BT_3625 – DUF4857 domain-containing protein, Bacteroides thetaiotaomicron

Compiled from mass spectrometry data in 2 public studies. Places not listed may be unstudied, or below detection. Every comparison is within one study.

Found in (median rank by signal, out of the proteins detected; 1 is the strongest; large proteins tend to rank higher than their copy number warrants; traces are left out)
- cultured cells; no. 970 of 1900 (1 study)

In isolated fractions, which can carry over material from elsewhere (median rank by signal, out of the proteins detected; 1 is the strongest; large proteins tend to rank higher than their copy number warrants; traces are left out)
- cultured cells, membranes; no. 480 of 3200 (1 study)

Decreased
- yeast protein vs glucose as sole carbon source [Bacteroides thetaiotaomicron VPI-5482 cultures in minimal medium]: 4.1× (n=3)